APZ42_017965 – Beta-hexosaminidase in Daphnia magna

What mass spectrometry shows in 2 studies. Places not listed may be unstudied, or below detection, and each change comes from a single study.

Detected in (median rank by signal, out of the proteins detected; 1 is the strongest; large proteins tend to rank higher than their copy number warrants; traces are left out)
gut | no. 1000 of 5000 (1 study)
whole body | no. 1600 of 4400 (1 study)
whole organism | no. 1500 of 2300 (1 study)